== Sus scrofa PDZK1, PDZ domain containing 1 ==

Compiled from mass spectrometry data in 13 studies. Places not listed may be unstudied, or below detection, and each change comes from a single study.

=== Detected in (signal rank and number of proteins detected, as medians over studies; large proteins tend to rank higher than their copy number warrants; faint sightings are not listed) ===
- kidney  rank 94 of 3300 (1 study)
- jejunum  rank 100 of 3500 (1 study)
- oocytes  rank 220 of 1700 (1 study)
- duodenum  rank 570 of 3500 (1 study)
- endometrium  rank 750 of 5100 (1 study)
- granulosa cells  rank 600 of 3100 (1 study)
- liver  rank 700 of 3700 (2 studies, 520 to 870)
- glomerulus  rank 520 of 1400 (1 study)
- ileum  rank 860 of 3300 (1 study)
- stomach pylorus  rank 1800 of 3000 (1 study)

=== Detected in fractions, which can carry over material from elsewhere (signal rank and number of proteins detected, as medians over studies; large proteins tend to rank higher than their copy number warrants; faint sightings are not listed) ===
- seminal plasma, extracellular vesicles  rank 180 of 1500 (4 studies, 67 to 340)
- kidney, cytosol  rank 200 of 1600 (1 study)

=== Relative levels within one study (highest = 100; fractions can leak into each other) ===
- jejunum 100, proximal colon 50, distal colon 44

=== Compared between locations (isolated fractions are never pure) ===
- gastrointestinal mucus of adult pig | jejunum vs proximal colon | 2-fold higher (n=3)